**AaeL_AAEL005845, Spectrin beta chain, Aedes aegypti**

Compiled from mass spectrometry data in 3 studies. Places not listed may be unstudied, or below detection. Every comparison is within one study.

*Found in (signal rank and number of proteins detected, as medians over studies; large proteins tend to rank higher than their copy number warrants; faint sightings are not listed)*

- midgut; #10 of 2900 (1 study)
- Aag-2 cells (Aedes aegypti with Chikungunya virus); #380 of 1300 (1 study)
- Aag-2 cells; #400 of 1400 (1 study)

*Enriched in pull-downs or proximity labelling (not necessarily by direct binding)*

- anti-V5 pull-downs from Aedes aegypti AF5 cells stably expressing a V5-tagged protein; V5-ZIKV anchored capsid AC pull-down vs V5-eGFP pull-down: quantified only in capsid AC (n=3)